cg7461, Very long-chain specific acyl-CoA dehydrogenase, mitochondrial, Drosophila melanogaster [A1ZBJ2]

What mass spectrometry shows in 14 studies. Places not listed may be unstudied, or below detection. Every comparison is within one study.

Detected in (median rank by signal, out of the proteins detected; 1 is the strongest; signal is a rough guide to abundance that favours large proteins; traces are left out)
head | no. 74 of 5100 (2 studies, 30 to 120)
S2R+ cells | no. 170 of 4200 (1 study)
flight muscle | no. 210 of 2200 (1 study)
midgut | no. 190 of 1400 (2 studies, 180 to 200)
whole body | no. 300 of 3100 (3 studies, 140 to 320)
trachea | no. 140 of 700 (1 study)
female reproductive tract | no. 400 of 1700 (1 study)
male accessory gland | no. 440 of 1500 (1 study)

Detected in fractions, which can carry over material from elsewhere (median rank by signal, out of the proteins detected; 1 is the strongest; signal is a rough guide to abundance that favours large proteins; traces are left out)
Kc167 cells, nucleus | no. 150 of 3600 (1 study)
L2-4 cells, soluble nuclear extract | no. 220 of 3800 (1 study)
L2-4 cells, chromatin | no. 300 of 3400 (1 study)
L2-4 cells, membranes | no. 400 of 3900 (1 study)
embryo, nucleus | no. 390 of 3600 (1 study)
brain, mitochondria | no. 380 of 2000 (1 study)
L2-4 cells, final pellet | no. 580 of 3300 (1 study)
L2-4 cells, cytoplasm | no. 800 of 3300 (1 study)

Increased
POLγ exonuclease-deficient mtDNA mutator vs tamas wild-type control, in fat body of third instar Drosophila melanogaster larvae: 2× (n=4)